## Rattus norvegicus Formin-like 3 (Fmnl3)

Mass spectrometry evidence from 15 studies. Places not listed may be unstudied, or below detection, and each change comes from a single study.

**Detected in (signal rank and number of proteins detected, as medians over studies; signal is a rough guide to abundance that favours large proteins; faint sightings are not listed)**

spinal cord	rank 1600 of 7100 (1 study)
glomerulus	rank 2100 of 6200 (1 study)
bone marrow mesenchymal stromal cells	rank 2600 of 7300 (1 study)
lung	rank 2800 of 7600 (2 studies, 2500 to 3200)
heart	rank 2700 of 6500 (2 studies, 1800 to 3600)
neurointermediate lobe of pituitary	rank 2800 of 6800 (1 study)
heart left ventricle	rank 2000 of 3400 (1 study)
INS-1E cells	rank 3500 of 10000 (1 study)
R28 cells	rank 2800 of 4200 (1 study)
kidney	rank 3800 of 7600 (2 studies, 3500 to 4100)
left ventricle	rank 3400 of 5400 (1 study)
kidney tubules	rank 3600 of 5900 (1 study)
right ventricle	rank 3500 of 5300 (1 study)
heart primordium	rank 4600 of 7200 (1 study)

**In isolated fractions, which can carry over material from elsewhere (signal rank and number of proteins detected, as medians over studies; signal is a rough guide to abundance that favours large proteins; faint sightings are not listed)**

INS-1E cells, cytoplasm	rank 2000 of 6800 (1 study)

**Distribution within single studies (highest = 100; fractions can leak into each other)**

fractions of INS-1E cells: cytoplasm 100, whole 46, nucleus 46, membranes 26

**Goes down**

1 day of differentiation vs undifferentiated myoblasts, in membrane-enriched fraction of rat L6 myoblast cell line differentiated into myotubes: 1.4-fold (n=3)
3 days of differentiation vs undifferentiated myoblasts, in membrane-enriched fraction of rat L6 myoblast cell line differentiated into myotubes: 1.9-fold (n=3)
7-day myotubes vs undifferentiated myoblasts, in membrane-enriched fraction of rat L6 myoblast cell line differentiated into myotubes: 2.6-fold (n=3)

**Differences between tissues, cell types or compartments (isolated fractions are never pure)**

cytoplasm vs total lysate, in Rattus norvegicus INS-1E cells: 1.7-fold higher (n=3)
membrane fraction vs total lysate, in Rattus norvegicus INS-1E cells: 2-fold lower (n=3)
tubules vs glomeruli, after ex vivo perifusion, in Rattus norvegicus: 4.4-fold lower (n=3)